PSMB6 – Proteasome subunit beta type-6 in Bos taurus [Q3MHN0]

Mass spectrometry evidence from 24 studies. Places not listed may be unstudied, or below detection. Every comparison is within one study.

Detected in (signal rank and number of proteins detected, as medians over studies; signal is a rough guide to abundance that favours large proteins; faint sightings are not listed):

* submandibular gland — rank 220 of 3100 (1 study)
* myoblasts — rank 290 of 4800 (1 study)
* liver — rank 180 of 720 (1 study)
* sperm — rank 320 of 1700 (3 studies, 310 to 410)
* cumulus cells — rank 360 of 2100 (1 study)
* MDBK cells — rank 480 of 3100 (1 study)
* MDBK cells (Bos taurus with Caprine alphaherpesvirus 1) — rank 560 of 3100 (1 study)
* anterior pituitary — rank 870 of 3800 (1 study)
* skeletal muscle — rank 450 of 940 (1 study)
* rumen wall — rank 360 of 560 (1 study)
* corpus luteum — rank 840 of 1700 (1 study)
* granulosa cells — rank 1600 of 4100 (1 study)
* kidney — rank 1800 of 5200 (1 study)
* testis — rank 1800 of 4400 (1 study)
* blastocyst — rank 1200 of 2000 (1 study)
* 4-6 cell embryo — rank 1100 of 1600 (1 study)
* rumen epithelium — rank 1600 of 3000 (1 study)
* arcuate nucleus — rank 2800 of 4300 (1 study)

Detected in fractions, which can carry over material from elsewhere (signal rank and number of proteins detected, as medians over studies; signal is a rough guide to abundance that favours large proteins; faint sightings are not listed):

* oviduct, decellularized extracellular matrix — rank 210 of 2500 (1 study)
* fetal bovine serum, small extracellular vesicles — rank 130 of 800 (1 study)
* endometrium, decellularized extracellular matrix — rank 210 of 1900 (1 study)
* ovarian medulla, decellularized extracellular matrix — rank 250 of 2200 (1 study)
* ovarian cortex, decellularized extracellular matrix — rank 280 of 1900 (1 study)
* liver, membranes — rank 230 of 1000 (1 study)
* seminal plasma, extracellular vesicles — rank 330 of 1800 (1 study)
* rod outer segments, membranes — rank 790 of 2900 (1 study)

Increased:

* TNFα/IL-6/sIL-6R cytokines vs untreated [culture medium of knee articular cartilage explants from 1-2-week-old calves]: 4.1x (n=3)

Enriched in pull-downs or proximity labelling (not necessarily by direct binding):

* anti-PA200 pull-down vs OX8 control antibody pull-down [immunoprecipitates from bovine testis]: 20x (n=4)
* MCP21 (anti-alpha2) pull-down vs OX8 control antibody pull-down [immunoprecipitates from bovine testis]: 160x (n=4)
* anti-alpha4s pull-down vs OX8 control antibody pull-down [immunoprecipitates from bovine testis]: 88x (n=4)

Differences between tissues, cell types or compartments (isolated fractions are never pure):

* outer cortex region 1 vs outer cortex region 2 [insoluble fraction of lens cortex fiber cells from bovine lenses]: 1.9x lower (n=4)
* outer cortex region 2 vs inner cortex [insoluble fraction of lens cortex fiber cells from bovine lenses]: 1.7x lower (n=4)